== High-fat diet in low-inflammation responders versus control diet: visceral white adipose tissue proteome in male C57BL/6 mice [1-147 of 295] ==

Male C57BL/6 mice ate a 60%-fat diet or a control diet for 8 weeks. Some high-fat-fed mice developed little fat-tissue inflammation and were classed as low responders. Here their visceral white fat is compared with that of control-diet mice, using data-independent acquisition mass spectrometry of the soluble protein fraction.

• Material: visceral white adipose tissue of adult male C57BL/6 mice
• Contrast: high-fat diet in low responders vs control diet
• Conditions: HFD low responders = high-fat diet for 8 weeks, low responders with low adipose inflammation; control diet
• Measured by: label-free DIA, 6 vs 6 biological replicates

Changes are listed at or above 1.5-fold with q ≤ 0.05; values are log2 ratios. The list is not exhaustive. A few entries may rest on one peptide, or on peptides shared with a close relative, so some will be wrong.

Of 5146 proteins tested, 136 were higher and 159 lower in “HFD low responders” than in “control diet”.

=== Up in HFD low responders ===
Symbol,Log2 fold change
Mif4gd,+3.6
Dok2,+3.3
Apoc2,+2.3
Cryab,+2.2
Mrc2,+2.0
Mest,+2.0
Fau,+1.9
Retnla,+1.8
Lbp,+1.8
Paqr9,+1.7
Synpo2,+1.7
Hspb6,+1.7
Map1a,+1.7
Rtn2,+1.7
Tbxas1,+1.6
Kpna2,+1.5
Itsn2,+1.5
Hfe,+1.5
Qki,+1.4
Cidec,+1.4
Apoa4,+1.4
Cers4,+1.4
Atg12,+1.3
Fam114a1,+1.3
Ripk3,+1.3
Vav3,+1.3
Slc35b4,+1.3
Ltc4s,+1.2
Pde2a,+1.2
Stmn1,+1.2
Mpdz,+1.2
Lgals3,+1.2
Arhgef2,+1.2
Paqr7,+1.1
Septin9,+1.1
Prxl2c,+1.1
Prps1,+1.1
Gys2,+1.1
Hmgcs1,+1.1
Serpinh1,+1.1
Pld3,+1.1
Sdcbp,+1.1
Ncf4,+1.1
Glmn,+1.1
Dclk1,+1.1
Palld,+1.1
Tmsb10,+1.0
Lcp1,+1.0
B4galt7,+1.0
Nudt7,+1.0
Map7d1,+1.0
Ap3s1,+1.0
Atpaf1,+1.0
Stk10,+1.0
Ephx1,+1.0
Osmr,+1.0
Fads3,+1.0
Copz1,+1.0
Lpgat1,+1.0
Was,+1.0
Gsto1,+0.9
Rpl26,+0.9
Lrrc59,+0.9
P3h1,+0.9
Gltp,+0.9
Cyth4,+0.9
Ubfd1,+0.9
Jpt2,+0.9
Crtap,+0.9
Dglucy,+0.9

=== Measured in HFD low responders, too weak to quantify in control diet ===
Gene,Replicates detected
Cd300a,5/6
Rexo2,6/6
Tmem123,5/6
Rbms1,5/6
Fas,5/6
Vhl,6/6
Slc37a2,5/6

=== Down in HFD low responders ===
Gene name,Log2 fold change
Snx13,-4.1
Nt5c3a,-4.0
Cc2d1a,-3.5
Cdk11b,-2.8
Cd55,-2.6
Arhgap25,-2.6
Rab3a,-2.5
Inmt,-2.3
Enpp2,-2.2
Acly,-1.9
Hsd11b1,-1.9
Acot2,-1.9
Cys1,-1.8
Thbd,-1.8
Tst,-1.7
Mov10,-1.6
Acaca,-1.6
Gsta4,-1.4
Krt19,-1.4
Gpd2,-1.4
Tktl2,-1.4
Mecp2,-1.3
Mogat1,-1.3
Cd151,-1.3
Slc1a3,-1.3
Dpp4,-1.3
Aacs,-1.3
Cfd,-1.3
Negr1,-1.3
Abcb1b/Abcb1a,-1.3
Chdh,-1.2
Smim1,-1.2
Phyhd1,-1.2
Pnpla2,-1.2
Ces1f,-1.2
Thrsp,-1.2
Dpyd,-1.2
Cd14,-1.1
Cyp2e1,-1.1
Mblac1,-1.1
Enpp5,-1.1
Aldh6a1,-1.1
Nptn,-1.1
Acacb,-1.1
Sfxn1,-1.1
Myo7a,-1.1
Gnb2,-1.1
Ces1d,-1.1
Maob,-1.0
Gstt1,-1.0
Fasn,-1.0
Gcat,-1.0
Icam1,-1.0
Enpep,-1.0
Ldhd,-1.0
Iglc2,-1.0
Pygl,-1.0
Fmo1,-1.0
C2,-1.0
Mt-Cyb,-1.0
Vnn1,-1.0
Ndufs4,-1.0
Specc1l,-1.0
Ivd,-1.0
Slc10a1,-1.0
Tkt,-1.0
Sdhc,-0.9
Hk2,-0.9
Pdcd4,-0.9
Fbln1,-0.9

Lipid-handling proteins such as apolipoproteins C-II and A-IV and the lipid-droplet protein Cidec rise. Lipogenic enzymes (Acly, Acaca, Aacs) and Mogat1 fall, a dietary response these mice share with high-fat-fed mice that do become inflamed. Some immune-related proteins such as Dok2, Lbp and Retnla still increase, so low responders are not free of immune changes.